## D-arabinitol dehydrogenase-like protein (CTHT_0013330) in Chaetomium thermophilum [G0S1E7]

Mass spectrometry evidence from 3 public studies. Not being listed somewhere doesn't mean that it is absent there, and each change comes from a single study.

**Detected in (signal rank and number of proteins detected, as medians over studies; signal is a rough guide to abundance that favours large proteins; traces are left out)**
  cultured cells: rank 990 of 5000 (1 study)
  mycelium: rank 2500 of 3700 (1 study)

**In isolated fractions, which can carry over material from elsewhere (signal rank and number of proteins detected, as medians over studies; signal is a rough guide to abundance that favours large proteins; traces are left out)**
  cultured cells, high-molecular-weight SEC fractions: rank 840 of 3000 (1 study)